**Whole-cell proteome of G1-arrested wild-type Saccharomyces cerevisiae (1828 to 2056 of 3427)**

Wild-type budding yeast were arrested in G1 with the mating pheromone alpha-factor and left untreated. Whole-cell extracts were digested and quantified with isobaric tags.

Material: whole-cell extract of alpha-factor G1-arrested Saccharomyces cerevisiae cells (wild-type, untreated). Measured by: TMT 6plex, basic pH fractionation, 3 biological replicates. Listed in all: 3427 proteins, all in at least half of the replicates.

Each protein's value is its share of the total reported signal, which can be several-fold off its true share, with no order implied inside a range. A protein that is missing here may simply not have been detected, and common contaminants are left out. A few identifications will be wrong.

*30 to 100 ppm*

| Gene name | Protein id | Name |
| --- | --- | --- |
| AIM45 | Q12480 | Probable electron transfer flavoprotein subunit alpha, mitochondrial |
| AIM7 | Q12156 | Protein AIM7 |
| ALG11 | P53954 | GDP-Man:Man(3)GlcNAc(2)-PP-Dol alpha-1,2-mannosyltransferase |
| ALG12 | P53730 | Dol-P-Man:Man(7)GlcNAc(2)-PP-Dol alpha-1,6-mannosyltransferase |
| AMD1 | P15274 | AMP deaminase |
| APA2 | P22108 | Diadenosine 5',5'''-P1,P4-tetraphosphate phosphorylase 2 |
| APL5 | Q08951 | AP-3 complex subunit delta |
| APM1 | Q00776 | AP-1 complex subunit mu-1-I |
| ARG3 | P05150 | Ornithine carbamoyltransferase |
| ASK10 | P48361 | Activator of SKN7 protein 10 |
| AST1 | P35183 | Protein AST1 |
| ATG3 | P40344 | Autophagy-related protein 3 |
| BET3 | P36149 | Trafficking protein particle complex subunit BET3 |
| BNA5 | Q05979 | Kynureninase |
| BOI2 | P39969 | BEM1-interacting protein 2 |
| BPL1 | P48445 | Biotin--protein ligase |
| BSP1 | Q06604 | F-actin capping regulator BSP1 |
| BUD27 | P43573 | Bud site selection protein 27 |
| BUG1 | Q12191 | Binder of USO1 and GRH1 protein 1 |
| CDC21 | P06785 | Thymidylate synthase |
| CDC25 | P04821 | Cell division control protein 25 |
| CDC53 | Q12018 | Cell division control protein 53 |
| CIS3 | P47001 | Cell wall mannoprotein CIS3 |
| CKA1 | P15790 | Casein kinase II subunit alpha |
| CLA4 | P48562 | Serine/threonine-protein kinase CLA4 |
| COG3 | P40094 | Conserved oligomeric Golgi complex subunit 3 |
| COQ6 | P53318 | Ubiquinone biosynthesis monooxygenase COQ6, mitochondrial |
| COX20 | Q04935 | Cytochrome c oxidase assembly protein COX20, mitochondrial |
| CPR2 | P23285 | Peptidyl-prolyl cis-trans isomerase B |
| CRG1 | P38892 | Probable S-adenosylmethionine-dependent methyltransferase CRG1 |
| CSA1 | Q06616 | CDC5 pindle pole body anchor protein 1 |
| CST6 | P40535 | ATF/CREB activator 2 |
| CTA1 | P15202 | Peroxisomal catalase A |
| CTR86 | P25355 | Ataxin-10 homolog |
| CUE1 | P38428 | Coupling of ubiquitin conjugation to ER degradation protein 1 |
| CUS1 | Q02554 | Cold sensitive U2 snRNA suppressor 1 |
| CWH41 | P53008 | Mannosyl-oligosaccharide glucosidase |
| CWH43 | P25618 | Protein CWH43 |
| DBP7 | P36120 | ATP-dependent RNA helicase DBP7 |
| DEP1 | P31385 | Transcriptional regulatory protein DEP1 |
| DFG5 | Q05031 | Mannan endo-1,6-alpha-mannosidase DFG5 |
| DIA1 | P54005 | Protein DIA1 |
| DIG1 | Q03063 | Down-regulator of invasive growth 1 |
| DPH2 | P32461 | 2-(3-amino-3-carboxypropyl)histidine synthase subunit 2 |
| DUO1 | P53168 | DASH complex subunit DUO1 |
| DUR1,2 | P32528 | Urea amidolyase |
| DUS1 | P53759 | tRNA-dihydrouridine(16/17) synthase [NAD(P)(+)] |
| ECM25 | P32525 | Protein ECM25 |
| ELP6 | Q04868 | Elongator complex protein 6 |
| EMC2 | P47133 | ER membrane protein complex subunit 2 |
| ERG25 | P53045 | C-4 methylsterol oxidase ERG25 |
| ERG3 | P32353 | Delta(7)-sterol 5(6)-desaturase ERG3 |
| ERV1 | P27882 | Mitochondrial FAD-linked sulfhydryl oxidase ERV1 |
| EXO70 | P19658 | Exocyst complex component EXO70 |
| FAR1 | P21268 | Cyclin-dependent kinase inhibitor FAR1 |
| FAR3 | P46671 | Factor arrest protein 3 |
| FAR7 | P43592 | Factor arrest protein 7 |
| FAT1 | P38225 | Very long-chain fatty acid transport protein |
| FCY2 | P17064 | Purine-cytosine permease FCY2 |
| FMC1 | P40491 | ATP synthase assembly factor FMC1, mitochondrial |
| FMP10 | P40098 | Uncharacterized mitochondrial membrane protein FMP10 |
| FMP16 | Q12497 | Protein FMP16, mitochondrial |
| FPR4 | Q06205 | FK506-binding protein 4 |
| FSH2 | Q05015 | Family of serine hydrolases 2 |
| FUS2 | Q05670 | Nuclear fusion protein FUS2 |
| GCV1 | P48015 | Aminomethyltransferase, mitochondrial |
| GET1 | P53192 | Golgi to ER traffic protein 1 |
| GID8 | P40208 | GID complex subunit 8 |
| GPM3 | Q12326 | Phosphoglycerate mutase 3 |
| GPT2 | P36148 | Glycerol-3-phosphate O-acyltransferase 2 |
| GRX3 | Q03835 | Monothiol glutaredoxin-3 |
| GSY2 | P27472 | Glycogen [starch] synthase isoform 2 |
| GYP1 | Q08484 | GTPase-activating protein GYP1 |
| GYP7 | P48365 | GTPase-activating protein GYP7 |
| HAT2 | P39984 | Histone acetyltransferase type B subunit 2 |
| HBN1 | Q96VH4 | Putative nitroreductase HBN1 |
| HEM14 | P40012 | Protoporphyrinogen oxidase |
| HGH1 | P48362 | Protein HGH1 |
| HIS2 | P38635 | Histidinol-phosphatase |
| HSL7 | P38274 | Protein arginine N-methyltransferase HSL7 |
| HSM3 | P38348 | DNA mismatch repair protein HSM3 |
| HSU1 | Q12198 | Homocysteine/cysteine synthase |
| HUB1 | Q6Q546 | Ubiquitin-like modifier HUB1 |
| HXT2 | P23585 | High-affinity glucose transporter HXT2 |
| IES4 | Q08561 | Ino eighty subunit 4 |
| INM1 | P38710 | Inositol monophosphatase 1 |
| IOC2 | Q12072 | ISWI one complex protein 2 |
| KAP120 | Q02932 | Importin beta-like protein KAP120 |
| KAR5 | Q04746 | Nuclear fusion protein KAR5 |
| KSP1 | P38691 | Serine/threonine-protein kinase KSP1 |
| LAA1 | P39526 | AP-1 accessory protein LAA1 |
| LCB5 | Q06147 | Sphingoid long chain base kinase 5 |
| LOS1 | P33418 | Exportin-T |
| LRO1 | P40345 | Phospholipid:diacylglycerol acyltransferase |
| LSM12 | P38828 | Protein LSM12 |
| LTP1 | P40347 | Low molecular weight phosphotyrosine protein phosphatase |
| MAD2 | P40958 | Mitotic spindle checkpoint component MAD2 |
| MAK11 | P20484 | Protein MAK11 |
| MCY1 | P53206 | Putative mitochondrial cysteine synthase |
| MDM35 | O60200 | Mitochondrial distribution and morphology protein 35 |
| MED11 | Q99278 | Mediator of RNA polymerase II transcription subunit 11 |
| MED6 | P38782 | Mediator of RNA polymerase II transcription subunit 6 |
| MEF2 | P39677 | Ribosome-releasing factor 2, mitochondrial |
| MHR1 | Q06630 | Large ribosomal subunit protein mL67 |
| MIC27 | P50945 | MICOS complex subunit MIC27 |
| MIX23 | P38162 | Mitochondrial intermembrane space cysteine motif-containing protein MIX23 |
| MMM1 | P41800 | Maintenance of mitochondrial morphology protein 1 |
| MNN5 | P46982 | Alpha-1,2-mannosyltransferase MNN5 |
| MOT1 | P32333 | TATA-binding protein-associated factor MOT1 |
| MRPL50 | P53724 | Large ribosomal subunit protein bL9m |
| MSB1 | P21339 | Morphogenesis-related protein MSB1 |
| MSN5 | P52918 | Protein MSN5 |
| MSP1 | P28737 | Outer mitochondrial transmembrane helix translocase |
| MTF1 | P14908 | Mitochondrial transcription factor 1 |
| NHP10 | Q03435 | Non-histone protein 10 |
| NHP2 | P32495 | H/ACA ribonucleoprotein complex subunit NHP2 |
| NIT3 | P49954 | Omega-amidase NIT3 |
| NKP1 | Q12493 | Inner kinetochore subunit NKP1 |
| NNR2 | P36059 | ATP-dependent (S)-NAD(P)H-hydrate dehydratase |
| NOP6 | Q07623 | Nucleolar protein 6 |
| NTA1 | P40354 | Protein N-terminal amidase |
| NUP120 | P35729 | Nucleoporin NUP120 |
| NUP157 | P40064 | Nucleoporin NUP157 |
| NUT2 | Q06213 | Mediator of RNA polymerase II transcription subunit 10 |
| OCA4 | P25366 | Protein OCA4 |
| OPI10 | Q08202 | Protein OPI10 |
| OSW7 | P43611 | Outer spore wall protein 7 |
| PAH1 | P32567 | Phosphatidic acid phosphohydrolase 1 |
| PAN3 | P36102 | PAN2-PAN3 deadenylation complex subunit PAN3 |
| PAN6 | P40459 | Pantoate--beta-alanine ligase |
| PCT1 | P13259 | Choline-phosphate cytidylyltransferase |
| PEP7 | P32609 | Vacuolar segregation protein PEP7 |
| PET191 | Q02772 | Mitochondrial protein PET191 |
| PHO13 | P19881 | 4-nitrophenylphosphatase |
| PIK1 | P39104 | Phosphatidylinositol 4-kinase PIK1 |
| PLP2 | Q12017 | Phosducin-like protein 2 |
| PMU1 | P36069 | Probable phosphoglycerate mutase PMU1 |
| PRE1 | P22141 | Proteasome subunit beta type-4 |
| PRE2 | P30656 | Proteasome subunit beta type-5 |
| PRM3 | Q08931 | Pheromone-regulated membrane protein 3 |
| PRP21 | P32524 | Pre-mRNA-splicing factor PRP21 |
| PRP45 | P28004 | Pre-mRNA-processing protein 45 |
| PSP1 | P50896 | Protein PSP1 |
| PTR2 | P32901 | Peptide transporter PTR2 |
| RAD50 | P12753 | DNA repair protein RAD50 |
| REE1 | P40893 | Regulation of enolase protein 1 |
| REP2 | P03872 | Partitioning protein REP2 |
| REX4 | Q08237 | RNA exonuclease 4 |
| RFC5 | P38251 | Replication factor C subunit 5 |
| RGA1 | P39083 | Rho-type GTPase-activating protein 1 |
| RGA2 | Q06407 | Rho-type GTPase-activating protein 2 |
| RKM1 | Q08961 | Ribosomal lysine N-methyltransferase 1 |
| RKM3 | P38222 | Ribosomal lysine N-methyltransferase 3 |
| RML2 | P32611 | Large ribosomal subunit protein uL2m |
| ROT2 | P38138 | Glucosidase 2 subunit alpha |
| RPC53 | P25441 | DNA-directed RNA polymerase III subunit RPC4 |
| RPC82 | P32349 | DNA-directed RNA polymerase III subunit RPC3 |
| RPD3 | P32561 | Histone deacetylase RPD3 |
| RPF2 | P36160 | Ribosome biogenesis protein RPF2 |
| RPL17B | P46990 | Large ribosomal subunit protein uL22B |
| RPL40A | P0CH08 | Ubiquitin-ribosomal protein eL40A fusion protein |
| RRP42 | Q12277 | Exosome complex component RRP42 |
| RSA3 | Q05942 | Ribosome assembly protein 3 |
| RSA4 | P25382 | Ribosome assembly protein 4 |
| RTG2 | P32608 | Retrograde regulation protein 2 |
| SBE22 | P38814 | Protein SBE22 |
| SBH2 | P52871 | Protein transport protein SBH2 |
| SCD5 | P34758 | Protein SCD5 |
| SCO1 | P23833 | Protein SCO1, mitochondrial |
| SDC1 | Q03323 | COMPASS component SDC1 |
| SEC5 | P89102 | Exocyst complex component SEC5 |
| SEC62 | P21825 | Translocation protein SEC62 |
| SFC1 | P33303 | Succinate/fumarate mitochondrial transporter |
| SFH1 | Q06168 | Chromatin structure-remodeling complex subunit SFH1 |
| SIF2 | P38262 | SIR4-interacting protein SIF2 |
| SIT4 | P20604 | Serine/threonine-protein phosphatase PP1-1 |
| SKG1 | P36169 | Suppressor of lethality of KEX2 GAS1 double null mutant protein 1 |
| SLM5 | P25345 | Asparagine--tRNA ligase, mitochondrial |
| SMC4 | Q12267 | Structural maintenance of chromosomes protein 4 |
| SNF5 | P18480 | SWI/SNF chromatin-remodeling complex subunit SNF5 |
| SOL4 | P53315 | 6-phosphogluconolactonase 4 |
| SPC110 | P32380 | Spindle pole body component 110 |
| SPC34 | P36131 | DASH complex subunit SPC34 |
| SPT8 | P38915 | SAGA complex subunit SPT8 |
| SSA3 | P09435 | Heat shock protein SSA3 |
| STE24 | P47154 | CAAX prenyl protease 1 |
| STE4 | P18851 | Guanine nucleotide-binding protein subunit beta |
| STT3 | P39007 | Dolichyl-diphosphooligosaccharide--protein glycosyltransferase subunit STT3 |
| SUA5 | P32579 | Threonylcarbamoyl-AMP synthase |
| SWD2 | P36104 | COMPASS component SWD2 |
| THO2 | P53552 | THO complex subunit 2 |
| THP2 | O13539 | THO complex subunit THP2 |
| TIM12 | P32830 | Mitochondrial import inner membrane translocase subunit TIM12 |
| TIM21 | P53220 | Mitochondrial import inner membrane translocase subunit TIM21 |
| TIM8 | P57744 | Mitochondrial import inner membrane translocase subunit TIM8 |
| TMA20 | P89886 | Translation machinery-associated protein 20 |
| TOM71 | P38825 | Protein TOM71 |
| TRM44 | Q02648 | tRNA (uracil-O(2)-)-methyltransferase |
| TRM7 | P38238 | tRNA (cytidine(32)/guanosine(34)-2'-O)-methyltransferase |
| TRP4 | P07285 | Anthranilate phosphoribosyltransferase |
| TY1B-NL2 | Q99337 | Transposon Ty1-NL2 Gag-Pol polyprotein |
| UBA4 | P38820 | Adenylyltransferase and sulfurtransferase UBA4 |
| UBC4 | P15731 | Ubiquitin-conjugating enzyme E2 4 |
| UBP12 | P39538 | Ubiquitin carboxyl-terminal hydrolase 12 |
| UBR1 | P19812 | E3 ubiquitin-protein ligase UBR1 |
| ULP1 | Q02724 | Ubiquitin-like-specific protease 1 |
| USE1 | P53146 | Protein transport protein USE1 |
| UTP30 | P36144 | Ribosome biogenesis protein UTP30 |
| UTR1 | P21373 | NAD(+) kinase |
| VAC7 | P53950 | Vacuolar segregation protein 7 |
| VPS51 | P36116 | Vacuolar protein sorting-associated protein 51 |
| VTS1 | Q08831 | RNA-binding protein VTS1 |
| WHI3 | P34761 | Protein WHI3 |
| YAP1 | P19880 | AP-1-like transcription factor YAP1 |
| YBR242W | P38331 | 5'-deoxynucleotidase YBR242W |
| YCR090C | P25654 | UPF0587 protein YCR090C |
| YDL086W | Q07505 | Putative carboxymethylenebutenolidase |
| YER152C | P10356 | Uncharacterized protein YER152C |
| YGL041W-A | P0C5N3 | Uncharacterized protein YGL041W-A, mitochondrial |
| YGL082W | P53155 | Uncharacterized protein YGL082W |
| YJL068C | P40363 | S-formylglutathione hydrolase |
| YKL069W | P36088 | Free methionine-R-sulfoxide reductase |
| YLR361C-A | Q3E795 | Uncharacterized protein YLR361C-A |
| YMC1 | P32331 | Mitochondrial glycine transporter YMC1 |
| YML108W | Q03759 | Uncharacterized protein YML108W |
| YOR389W | Q08912 | Uncharacterized protein YOR389W |
| YOS9 | Q99220 | Protein OS-9 homolog |
| YPR089W | O13585 | Dilute domain-containing protein YPR089W |
| YPR127W | Q06494 | Putative pyridoxal reductase |